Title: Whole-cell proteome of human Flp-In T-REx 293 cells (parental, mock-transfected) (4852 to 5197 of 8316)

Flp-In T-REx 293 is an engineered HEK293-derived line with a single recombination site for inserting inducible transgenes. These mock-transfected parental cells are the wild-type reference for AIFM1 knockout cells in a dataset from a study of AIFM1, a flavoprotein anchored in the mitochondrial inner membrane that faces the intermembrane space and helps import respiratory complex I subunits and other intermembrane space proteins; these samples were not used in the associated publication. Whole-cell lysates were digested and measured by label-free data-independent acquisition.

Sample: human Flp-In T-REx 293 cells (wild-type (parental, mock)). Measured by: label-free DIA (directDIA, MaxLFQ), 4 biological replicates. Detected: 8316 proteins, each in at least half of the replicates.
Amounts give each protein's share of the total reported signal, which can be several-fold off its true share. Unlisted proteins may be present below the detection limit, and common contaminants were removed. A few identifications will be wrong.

UPRT (Uracil phosphoribosyltransferase homolog): 8.3 ppm; COX10 (Protoheme IX farnesyltransferase, mitochondrial): 8.3 ppm; TEAD4 (Transcriptional enhancer factor TEF-3): 8.3 ppm; TENT4A (Terminal nucleotidyltransferase 4A): 8.3 ppm; PGP (Glycerol-3-phosphate phosphatase): 8.3 ppm; NEK4 (Serine/threonine-protein kinase Nek4): 8.3 ppm; CD151 (CD151 antigen): 8.3 ppm; ZBTB21 (Zinc finger and BTB domain-containing protein 21): 8.3 ppm; EFR3B (Protein EFR3 homolog B): 8.3 ppm; TIMM8A (Mitochondrial import inner membrane translocase subunit Tim8 A): 8.3 ppm; TOB1 (Protein Tob1): 8.3 ppm; KDM8 (Bifunctional peptidase and arginyl-hydroxylase JMJD5): 8.3 ppm; CFAP97 (Cilia- and flagella-associated protein 97): 8.2 ppm; PDSS2 (All trans-polyprenyl-diphosphate synthase PDSS2): 8.2 ppm; SMIM12 (Small integral membrane protein 12): 8.2 ppm; ANKRD40 (Ankyrin repeat domain-containing protein 40): 8.2 ppm; MORF4L1 (Mortality factor 4-like protein 1): 8.2 ppm; DDX11L8 (Putative ATP-dependent DNA helicase DDX11-like protein 8): 8.2 ppm; ERAP2 (Endoplasmic reticulum aminopeptidase 2): 8.2 ppm; ADNP2 (Activity-dependent neuroprotector homeobox protein 2): 8.2 ppm; FAAH (Fatty-acid amide hydrolase 1): 8.2 ppm; FAM171A2 (Protein FAM171A2): 8.2 ppm; PLA2G15 (Lysosomal phospholipase A and acyltransferase): 8.2 ppm; ZCCHC24 (Zinc finger CCHC domain-containing protein 24): 8.2 ppm; MCM8 (DNA helicase MCM8): 8.2 ppm; SNTB1 (Beta-1-syntrophin): 8.1 ppm; ATP7A (Copper-transporting ATPase 1): 8.1 ppm; AFAP1L1 (Actin filament-associated protein 1-like 1): 8.1 ppm.
FADS1 (Acyl-CoA (8-3)-desaturase): 8.1 ppm; MIER3 (Mesoderm induction early response protein 3): 8.1 ppm; RTN1 (Reticulon-1): 8.1 ppm; ARVCF (Splicing regulator ARVCF): 8.1 ppm; RWDD2A (RWD domain-containing protein 2A): 8.1 ppm; DUS1L (tRNA-dihydrouridine(16/17) synthase [NAD(P)(+)]-like): 8.1 ppm; ZNF593 (Zinc finger protein 593): 8.1 ppm; PACS1 (Phosphofurin acidic cluster sorting protein 1): 8.1 ppm; PDK2 ([Pyruvate dehydrogenase (acetyl-transferring)] kinase isozyme 2, mitochondrial): 8.1 ppm; MFSD8 (Major facilitator superfamily domain-containing protein 8): 8.1 ppm; CCDC88A (Girdin): 8.1 ppm; CHURC1 (Protein Churchill): 8.1 ppm; COMTD1 (Catechol O-methyltransferase domain-containing protein 1): 8.1 ppm; MLLT3 (Protein AF-9): 8.1 ppm; KCTD15 (BTB/POZ domain-containing protein KCTD15): 8.1 ppm; ELP5 (Elongator complex protein 5): 8 ppm; C1orf52 (UPF0690 protein C1orf52): 8 ppm; IKBKB (Inhibitor of nuclear factor kappa-B kinase subunit beta): 8 ppm; ZNF385A (Zinc finger protein 385A): 8 ppm; CNOT4 (CCR4-NOT transcription complex subunit 4): 8 ppm; CLASRP (CLK4-associating serine/arginine rich protein): 8 ppm; CIC (Protein capicua homolog): 8 ppm; NARF (Nuclear prelamin A recognition factor): 8 ppm; NOVA2 (RNA-binding protein Nova-2): 8 ppm; LZTR1 (Leucine-zipper-like transcriptional regulator 1): 8 ppm; PATL1 (Protein PAT1 homolog 1): 8 ppm; BLTP3A (Bridge-like lipid transfer protein family member 3A): 8 ppm; NSUN6 (tRNA (cytosine(72)-C(5))-methyltransferase NSUN6): 8 ppm.
R3HDM1 (R3H domain-containing protein 1): 8 ppm; WDR47 (WD repeat-containing protein 47): 8 ppm; GSK3B (Glycogen synthase kinase-3 beta): 8 ppm; ZNF770 (Zinc finger protein 770): 7.9 ppm; CYP2S1 (Cytochrome P450 2S1): 7.9 ppm; ADARB1 (Double-stranded RNA-specific editase 1): 7.9 ppm; MSL3 (MSL complex subunit 3): 7.9 ppm; MYSM1 (Deubiquitinase MYSM1): 7.9 ppm; PSMA7 (Proteasome subunit alpha type-7): 7.9 ppm; MTCL1 (Microtubule cross-linking factor 1): 7.9 ppm; RABGEF1 (Rab5 GDP/GTP exchange factor): 7.9 ppm; FZR1 (Fizzy-related protein homolog): 7.9 ppm; GIGYF1 (GRB10-interacting GYF protein 1): 7.9 ppm; PCGF2 (Polycomb group RING finger protein 2): 7.9 ppm; AGFG2 (Arf-GAP domain and FG repeat-containing protein 2): 7.9 ppm; SNX11 (Sorting nexin-11): 7.9 ppm; SUPT3H (Transcription initiation protein SPT3 homolog): 7.9 ppm; DOP1B (Protein DOP1B): 7.9 ppm; MUS81 (Structure-specific endonuclease subunit MUS81): 7.9 ppm; NDUFAF5 (Arginine-hydroxylase NDUFAF5, mitochondrial): 7.9 ppm; MSTO1 (Protein misato homolog 1): 7.9 ppm; TMED3 (Transmembrane emp24 domain-containing protein 3): 7.9 ppm; FBXL6 (F-box/LRR-repeat protein 6): 7.9 ppm; LRRC8B (Volume-regulated anion channel subunit LRRC8B): 7.9 ppm; CCDC85C (Coiled-coil domain-containing protein 85C): 7.9 ppm; DYNC2I1 (Cytoplasmic dynein 2 intermediate chain 1): 7.9 ppm; FIGNL1 (Fidgetin-like protein 1): 7.9 ppm; RSPRY1 (RING finger and SPRY domain-containing protein 1): 7.9 ppm.
RNF213 (E3 ubiquitin-protein ligase RNF213): 7.8 ppm; MED13L (Mediator of RNA polymerase II transcription subunit 13-like): 7.8 ppm; POLR2M (DNA-directed RNA polymerase II subunit GRINL1A): 7.8 ppm; CHD6 (Chromodomain-helicase-DNA-binding protein 6): 7.8 ppm; RFX7 (DNA-binding protein RFX7): 7.8 ppm; SUCLG1 (Succinate--CoA ligase [ADP/GDP-forming] subunit alpha, mitochondrial): 7.8 ppm; TYK2 (Non-receptor tyrosine-protein kinase TYK2): 7.8 ppm; SLC38A1 (Sodium-coupled neutral amino acid symporter 1): 7.8 ppm, seen in 3 of 4; HCFC2 (Host cell factor 2): 7.8 ppm; MARK1 (Serine/threonine-protein kinase MARK1): 7.8 ppm; MYO1C (Unconventional myosin-Ic): 7.8 ppm; VMA12 (Vacuolar ATPase assembly protein VMA12): 7.8 ppm; TAB2 (TGF-beta-activated kinase 1 and MAP3K7-binding protein 2): 7.8 ppm; AMOT (Angiomotin): 7.8 ppm; SAMD11 (Sterile alpha motif domain-containing protein 11): 7.8 ppm; DOCK5 (Dedicator of cytokinesis protein 5): 7.8 ppm; GFER (FAD-linked sulfhydryl oxidase ALR): 7.8 ppm; ABCB6 (ATP-binding cassette sub-family B member 6): 7.8 ppm; ARHGAP35 (Rho GTPase-activating protein 35): 7.8 ppm; GATAD1 (GATA zinc finger domain-containing protein 1): 7.7 ppm; FAR2 (Fatty acyl-CoA reductase 2): 7.7 ppm; ABHD11 (sn-1-specific diacylglycerol lipase ABHD11): 7.7 ppm; PFKFB3 (6-phosphofructo-2-kinase/fructose-2,6-bisphosphatase 3): 7.7 ppm; RNF31 (E3 ubiquitin-protein ligase RNF31): 7.7 ppm; ZNF143 (Zinc finger protein 143): 7.7 ppm; YOD1 (Ubiquitin thioesterase OTU1): 7.7 ppm; NDST1 (Bifunctional heparan sulfate N-deacetylase/N-sulfotransferase 1): 7.7 ppm; EVI5 (Ecotropic viral integration site 5 protein homolog): 7.7 ppm.
ARAP1 (Arf-GAP with Rho-GAP domain, ANK repeat and PH domain-containing protein 1): 7.7 ppm; ACTMAP (Actin maturation protease): 7.7 ppm; CENPN (Centromere protein N): 7.7 ppm; CERS1 (Ceramide synthase 1): 7.7 ppm; FGFR1 (Fibroblast growth factor receptor 1): 7.7 ppm; GAB1 (GRB2-associated-binding protein 1): 7.7 ppm; FADD (FAS-associated death domain protein): 7.7 ppm; TPD52L1 (Tumor protein D53): 7.7 ppm; RUNDC1 (RUN domain-containing protein 1): 7.7 ppm; ZBTB1 (Zinc finger and BTB domain-containing protein 1): 7.6 ppm; ZNF566 (Zinc finger protein 566): 7.6 ppm; TBC1D2B (TBC1 domain family member 2B): 7.6 ppm; ADIPOR1 (Adiponectin receptor protein 1): 7.6 ppm; HOMER2 (Homer protein homolog 2): 7.6 ppm; RSRP1 (Arginine/serine-rich protein 1): 7.6 ppm; RAD54L2 (Helicase ARIP4): 7.6 ppm; ITFG1 (T-cell immunomodulatory protein): 7.6 ppm; MPHOSPH6 (M-phase phosphoprotein 6): 7.6 ppm; FBXO3 (F-box only protein 3): 7.6 ppm; MBD4 (Methyl-CpG-binding domain protein 4): 7.6 ppm; SAV1 (Protein salvador homolog 1): 7.6 ppm; SUV39H2 (Histone-lysine N-methyltransferase SUV39H2): 7.6 ppm; MAPK8 (Mitogen-activated protein kinase 8): 7.6 ppm; NARS2 (Asparaginyl-tRNA synthetase): 7.6 ppm; NBEA (Neurobeachin): 7.6 ppm; TGS1 (Trimethylguanosine synthase): 7.6 ppm; CYP46A1 (Cholesterol 24-hydroxylase): 7.6 ppm; FOXJ3 (Forkhead box protein J3): 7.6 ppm.
NCK2 (Cytoplasmic protein NCK2): 7.6 ppm; CPAP (Centrosomal P4.1-associated protein): 7.6 ppm; TOM1L2 (TOM1-like protein 2): 7.6 ppm; DDX59 (Probable ATP-dependent RNA helicase DDX59): 7.6 ppm; TBC1D10A (TBC1 domain family member 10A): 7.5 ppm; SHOC1 (Protein shortage in chiasmata 1 ortholog): 7.5 ppm; BACC1 (BPTF-associated chromatin complex component 1): 7.5 ppm; AATF (Protein AATF): 7.5 ppm; PLA2G4A (Cytosolic phospholipase A2): 7.5 ppm; APEX1 (DNA repair nuclease/redox regulator APEX1): 7.5 ppm; ZNF516 (Zinc finger protein 516): 7.5 ppm; RPA3 (Replication protein A 14 kDa subunit): 7.5 ppm; PPP1R15B (Protein phosphatase 1 regulatory subunit 15B): 7.5 ppm; SELENOS (Selenoprotein S): 7.5 ppm; NHSL1 (NHS-like protein 1): 7.5 ppm; KIAA0753 (Protein moonraker): 7.5 ppm; RBMS1 (RNA-binding motif, single-stranded-interacting protein 1): 7.5 ppm; WIPF2 (WAS/WASL-interacting protein family member 2): 7.5 ppm; CCP110 (Centriolar coiled-coil protein of 110 kDa): 7.5 ppm; CCDC127 (Coiled-coil domain-containing protein 127): 7.5 ppm; LDLR (Low-density lipoprotein receptor): 7.5 ppm; CCDC71 (Coiled-coil domain-containing protein 71): 7.5 ppm; FBXL14 (F-box/LRR-repeat protein 14): 7.5 ppm; ATRN (Attractin): 7.5 ppm; TIMM8B (Mitochondrial import inner membrane translocase subunit Tim8 B): 7.5 ppm; BLOC1S1 (Biogenesis of lysosome-related organelles complex 1 subunit 1): 7.5 ppm; CASP7 (Caspase-7): 7.5 ppm; VARS2 (Valine--tRNA ligase, mitochondrial): 7.4 ppm.
SIRT3 (NAD-dependent protein deacetylase sirtuin-3, mitochondrial): 7.4 ppm; EPN1 (Epsin-1): 7.4 ppm; AFF1 (AF4/FMR2 family member 1): 7.4 ppm; REEP1 (Receptor expression-enhancing protein 1): 7.4 ppm; TRAF3 (TNF receptor-associated factor 3): 7.4 ppm; CASP8AP2 (CASP8-associated protein 2): 7.4 ppm; RTKN (Rhotekin): 7.4 ppm; TMEM63A (Mechanosensitive cation channel TMEM63A): 7.4 ppm; MOXD1 (DBH-like monooxygenase protein 1): 7.4 ppm; CENPS (Centromere protein S): 7.4 ppm; TSC22D4 (TSC22 domain family protein 4): 7.4 ppm; BRSK2 (Serine/threonine-protein kinase BRSK2): 7.4 ppm; TARS3 (Threonine--tRNA ligase 2, cytoplasmic): 7.4 ppm; PSMC3IP (Homologous-pairing protein 2 homolog): 7.4 ppm; TBC1D22B (TBC1 domain family member 22B): 7.4 ppm; UNC13B (Protein unc-13 homolog B): 7.4 ppm; MED13 (Mediator of RNA polymerase II transcription subunit 13): 7.4 ppm; WDR73 (Integrator complex assembly factor WDR73): 7.4 ppm; MAP3K2 (Mitogen-activated protein kinase kinase kinase 2): 7.4 ppm; ANTXR2 (Anthrax toxin receptor 2): 7.4 ppm; CNPY4 (Protein canopy homolog 4): 7.4 ppm; NPTX1 (Neuronal pentraxin-1): 7.4 ppm; UBR1 (E3 ubiquitin-protein ligase UBR1): 7.4 ppm; MCM9 (DNA helicase MCM9): 7.3 ppm; PAN2 (PAN2-PAN3 deadenylation complex catalytic subunit PAN2): 7.3 ppm; ZNF260 (Zinc finger protein 260): 7.3 ppm; ZNF267 (Zinc finger protein 267): 7.3 ppm; SMS (Spermine synthase): 7.3 ppm.
MZT2B (Mitotic-spindle organizing protein 2B): 7.3 ppm; UIMC1 (BRCA1-A complex subunit RAP80): 7.3 ppm; LINGO1 (Leucine-rich repeat and immunoglobulin-like domain-containing nogo receptor-interacting protein 1): 7.3 ppm; CTNNAL1 (Alpha-catulin): 7.3 ppm; KDM4A (Lysine-specific demethylase 4A): 7.3 ppm; PRPF31 (U4/U6 small nuclear ribonucleoprotein Prp31): 7.3 ppm; MTRF1 (Peptide chain release factor 1, mitochondrial): 7.3 ppm; SIX1 (Homeobox protein SIX1): 7.3 ppm; NCOA1 (Nuclear receptor coactivator 1): 7.3 ppm; TRAF6 (TNF receptor-associated factor 6): 7.3 ppm; MAFG (Transcription factor MafG): 7.3 ppm; C9orf78 (Splicing factor C9orf78): 7.3 ppm; TRADD (Tumor necrosis factor receptor type 1-associated DEATH domain protein): 7.3 ppm; CYLD (Ubiquitin carboxyl-terminal hydrolase CYLD): 7.3 ppm; MLST8 (Target of rapamycin complex subunit LST8): 7.3 ppm; TTC3 (E3 ubiquitin-protein ligase TTC3): 7.3 ppm; SARAF (Store-operated calcium entry-associated regulatory factor): 7.3 ppm; ALKBH2 (DNA oxidative demethylase ALKBH2): 7.3 ppm; LRP2 (Low-density lipoprotein receptor-related protein 2): 7.3 ppm; PDSS1 (All trans-polyprenyl-diphosphate synthase PDSS1): 7.3 ppm; SMARCAL1 (SWI/SNF-related matrix-associated actin-dependent regulator of chromatin subfamily A-like protein 1): 7.3 ppm; SARS1 (Serine--tRNA ligase, cytoplasmic): 7.3 ppm; ZNF189 (Zinc finger protein 189): 7.3 ppm; UBR2 (E3 ubiquitin-protein ligase UBR2): 7.3 ppm; MEAK7 (MTOR-associated protein MEAK7): 7.2 ppm; NT5C (5'(3')-deoxyribonucleotidase, cytosolic type): 7.2 ppm; SMYD3 (Histone-lysine N-methyltransferase SMYD3): 7.2 ppm; HOXC9 (Homeobox protein Hox-C9): 7.2 ppm.
PHF12 (PHD finger protein 12): 7.2 ppm; ARL13B (ADP-ribosylation factor-like protein 13B): 7.2 ppm; JMY (Junction-mediating and -regulatory protein): 7.2 ppm; AP4E1 (AP-4 complex subunit epsilon-1): 7.2 ppm; ZNF865 (Zinc finger protein 865): 7.2 ppm; RIDA (2-iminobutanoate/2-iminopropanoate deaminase): 7.2 ppm; POLR3H (DNA-directed RNA polymerase III subunit RPC8): 7.2 ppm; TDRD7 (Tudor domain-containing protein 7): 7.2 ppm; ARHGEF16 (Rho guanine nucleotide exchange factor 16): 7.2 ppm; GGNBP2 (Gametogenetin-binding protein 2): 7.2 ppm; CCDC88C (Protein Daple): 7.2 ppm; CRELD1 (Protein disulfide isomerase CRELD1): 7.2 ppm; RUSF1 (RUS family member 1): 7.2 ppm; SCAPER (S phase cyclin A-associated protein in the endoplasmic reticulum): 7.2 ppm; RAB11FIP5 (Rab11 family-interacting protein 5): 7.1 ppm; ANTXR1 (Anthrax toxin receptor 1): 7.1 ppm; MRTFB (Myocardin-related transcription factor B): 7.1 ppm; STAMBPL1 (AMSH-like protease): 7.1 ppm; KLHDC4 (Kelch domain-containing protein 4): 7.1 ppm; HERPUD1 (Homocysteine-responsive endoplasmic reticulum-resident ubiquitin-like domain member 1 protein): 7.1 ppm; DBN1 (Drebrin): 7.1 ppm; TTC38 (Tetratricopeptide repeat protein 38): 7.1 ppm; MSRB2 (Methionine-R-sulfoxide reductase B2, mitochondrial): 7.1 ppm; RBP7 (Retinoid-binding protein 7): 7.1 ppm; INPP5B (Type II inositol 1,4,5-trisphosphate 5-phosphatase): 7 ppm; GTF2H1 (General transcription factor IIH subunit 1): 7 ppm; GPCPD1 (Glycerophosphocholine phosphodiesterase GPCPD1): 7 ppm; TUSC3 (Dolichyl-diphosphooligosaccharide--protein glycosyltransferase subunit TUSC3): 7 ppm.
TOPORS (E3 ubiquitin-protein ligase Topors): 7 ppm; BRCA1 (Breast cancer type 1 susceptibility protein): 7 ppm; ENOSF1 (Mitochondrial enolase superfamily member 1): 7 ppm; CYRIB (CYFIP-related Rac1 interactor B): 7 ppm; PSMB6 (Proteasome subunit beta type-6): 7 ppm, seen in 3 of 4; TNIP1 (TNFAIP3-interacting protein 1): 7 ppm; MAP4K3 (Mitogen-activated protein kinase kinase kinase kinase 3): 7 ppm; ZFYVE27 (Protrudin): 7 ppm; BRWD3 (Bromodomain and WD repeat-containing protein 3): 7 ppm; SMYD2 (N-lysine methyltransferase SMYD2): 7 ppm; CEP192 (Centrosomal protein of 192 kDa): 7 ppm; GGT7 (Glutathione hydrolase 7): 7 ppm; ZFP14 (Zinc finger protein 14 homolog): 7 ppm; IFT88 (Intraflagellar transport protein 88 homolog): 7 ppm; PIGN (GPI ethanolamine phosphate transferase 1): 7 ppm; FRA10AC1 (Protein FRA10AC1): 7 ppm; ADCK2 (Uncharacterized aarF domain-containing protein kinase 2): 7 ppm; SLC38A7 (Sodium-coupled neutral amino acid transporter 7): 7 ppm; APIP (Methylthioribulose-1-phosphate dehydratase): 7 ppm; FMN2 (Formin-2): 7 ppm; PTOV1 (Prostate tumor-overexpressed gene 1 protein): 7 ppm; SNX8 (Sorting nexin-8): 7 ppm; CPS1 (Carbamoyl-phosphate synthase [ammonia], mitochondrial): 6.9 ppm; ABTB3 (Ankyrin repeat- and BTB/POZ domain-containing protein 3): 6.9 ppm; MTG2 (Mitochondrial ribosome-associated GTPase 2): 6.9 ppm; TMEM87A (Transmembrane protein 87A): 6.9 ppm; NOL7 (U3 small nucleolar RNA-associated protein NOL7): 6.9 ppm; GCDH (Glutaryl-CoA dehydrogenase, mitochondrial): 6.9 ppm.
PHACTR4 (Phosphatase and actin regulator 4): 6.9 ppm; NAV1 (Neuron navigator 1): 6.9 ppm; C5orf24 (UPF0461 protein C5orf24): 6.9 ppm; TECR (Very-long-chain enoyl-CoA reductase): 6.9 ppm; OTUD7B (OTU domain-containing protein 7B): 6.9 ppm; MAP3K4 (Mitogen-activated protein kinase kinase kinase 4): 6.9 ppm; DIP2A (Disco-interacting protein 2 homolog A): 6.9 ppm; MTCL2 (Microtubule cross-linking factor 2): 6.9 ppm; VPS8 (Vacuolar protein sorting-associated protein 8 homolog): 6.9 ppm; MTAP (S-methyl-5'-thioadenosine phosphorylase): 6.9 ppm; SCYL3 (Protein-associating with the carboxyl-terminal domain of ezrin): 6.9 ppm; KATNB1 (Katanin p80 WD40 repeat-containing subunit B1): 6.9 ppm; APOL2 (Apolipoprotein L2): 6.9 ppm; NEURL4 (Neuralized-like protein 4): 6.9 ppm; SYBU (Syntabulin): 6.9 ppm; HINT3 (Adenosine 5'-monophosphoramidase HINT3): 6.9 ppm; PPP1R12B (Protein phosphatase 1 regulatory subunit 12B): 6.9 ppm; SNX14 (Sorting nexin-14): 6.8 ppm; SMCR8 (Guanine nucleotide exchange protein SMCR8): 6.8 ppm; CEP170B (Centrosomal protein of 170 kDa protein B): 6.8 ppm; YKT6 (Synaptobrevin homolog YKT6): 6.8 ppm; RXRA (Retinoic acid receptor RXR-alpha): 6.8 ppm; AKT1 (RAC-alpha serine/threonine-protein kinase): 6.8 ppm; DVL2 (Segment polarity protein dishevelled homolog DVL-2): 6.8 ppm; CNTNAP1 (Contactin-associated protein 1): 6.8 ppm; PRKCA (Protein kinase C alpha type): 6.8 ppm; JMJD4 (2-oxoglutarate and iron-dependent oxygenase JMJD4): 6.8 ppm; ADCY6 (Adenylate cyclase type 6): 6.8 ppm.
RNF25 (E3 ubiquitin-protein ligase RNF25): 6.8 ppm; PIR (Pirin): 6.8 ppm; FBRS (Probable fibrosin-1): 6.8 ppm; NAT8L (N-acetylaspartate synthetase): 6.8 ppm; CHML (Rab proteins geranylgeranyltransferase component A 2): 6.8 ppm; TAF8 (Transcription initiation factor TFIID subunit 8): 6.8 ppm; SIX5 (Homeobox protein SIX5): 6.8 ppm; SLC47A1 (Multidrug and toxin extrusion protein 1): 6.8 ppm; PNPO (Pyridoxine-5'-phosphate oxidase): 6.8 ppm; MYO5B (Unconventional myosin-Vb): 6.8 ppm; SMPD1 (Sphingomyelin phosphodiesterase): 6.8 ppm; KAT2A (Histone acetyltransferase KAT2A): 6.8 ppm; TMEM177 (Transmembrane protein 177): 6.8 ppm; SIAE (Sialate O-acetylesterase): 6.7 ppm; ACSS3 (Acyl-CoA synthetase short-chain family member 3, mitochondrial): 6.7 ppm; CASP2 (Caspase-2): 6.7 ppm; VPS26C (Vacuolar protein sorting-associated protein 26C): 6.7 ppm; PTBP3 (Polypyrimidine tract-binding protein 3): 6.7 ppm; ROR1 (Inactive tyrosine-protein kinase transmembrane receptor ROR1): 6.7 ppm; NEK3 (Serine/threonine-protein kinase Nek3): 6.7 ppm; GNB1L (Guanine nucleotide-binding protein subunit beta-like protein 1): 6.7 ppm; ZYG11B (Protein zyg-11 homolog B): 6.7 ppm; GTPBP2 (GTP-binding protein 2): 6.7 ppm; SCIN (Scinderin): 6.7 ppm; NT5C3B (7-methylguanosine phosphate-specific 5'-nucleotidase): 6.7 ppm; PPIP5K2 (Inositol hexakisphosphate and diphosphoinositol-pentakisphosphate kinase 2): 6.7 ppm; MSANTD7 (Myb/SANT-like DNA-binding domain-containing protein 7): 6.7 ppm; FAM120C (Constitutive coactivator of PPAR-gamma-like protein 2): 6.7 ppm.
SNX13 (Sorting nexin-13): 6.7 ppm; TOM1 (Target of Myb1 membrane trafficking protein): 6.7 ppm; HMGN2 (Non-histone chromosomal protein HMG-17): 6.7 ppm; FIZ1 (Flt3-interacting zinc finger protein 1): 6.7 ppm; DLG5 (Disks large homolog 5): 6.7 ppm; KMT2C (Histone-lysine N-methyltransferase 2C): 6.6 ppm; NRP1 (Neuropilin-1): 6.6 ppm; PNPLA8 (Calcium-independent phospholipase A2-gamma): 6.6 ppm; KBTBD7 (Kelch repeat and BTB domain-containing protein 7): 6.6 ppm; MORC4 (MORC family CW-type zinc finger protein 4): 6.6 ppm.